CELE_ZK813.3 – FIP (Fungus-Induced Protein) Related in Caenorhabditis elegans [Q23604]

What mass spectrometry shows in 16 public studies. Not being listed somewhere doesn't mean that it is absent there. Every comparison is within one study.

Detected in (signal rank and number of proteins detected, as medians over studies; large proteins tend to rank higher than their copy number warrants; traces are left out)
- whole organism | no. 600 of 4000 (6 studies, 130 to 2700)
- adult worm | no. 1000 of 2100 (1 study)
- whole body | no. 1600 of 5100 (4 studies, 670 to 1900)
- whole worm | no. 870 of 1400 (1 study)
- whole animal | no. 2100 of 5000 (3 studies, 1900 to 3200)
- young adult | no. 2800 of 5400 (1 study)

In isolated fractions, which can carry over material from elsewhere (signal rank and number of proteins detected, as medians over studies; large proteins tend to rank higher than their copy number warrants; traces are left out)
- whole animal, insoluble fraction | no. 1100 of 3900 (1 study)

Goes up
- single whole adult Caenorhabditis elegans worms; adult day 10 vs adult day 1: 19x (n=10)
- single whole adult Caenorhabditis elegans worms; adult day 5 vs adult day 1: 5.6x (n=11)
- single whole adult Caenorhabditis elegans worms; adult day 10 vs adult day 5: 2.9x (n=10)
- insoluble protein aggregates from Caenorhabditis elegans; day 6 vs day 0, wild type: 14x (n=3)
- whole adult C. elegans worms; day 15 vs day 1 of adulthood, wild type: 5.8x (n=4)
- whole adult Caenorhabditis elegans worms fed E. coli HT115; adult day 12 vs adult day 2, both control RNAi: 15x (n=5)
- whole adult Caenorhabditis elegans worms at day 2; ptl-1(ok621) knockout vs wild type: 2.1x (n=3)
- whole day 5 adult Caenorhabditis elegans worms; rpn-6 RNAi vs empty vector RNAi: 1.6x (n=3)
- whole day-5 adult Caenorhabditis elegans (smg-1 background strain PD8120) grown at 25°C; D76N β2-microglobulin expression vs control strain: 1.6x (n=3)

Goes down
- whole 4-day-old adult Caenorhabditis elegans EG1285 unc-47p::GFP GABAergic reporter worms; 200 µg/mL silica nanoparticles vs water mock control: 1.9x (n=6)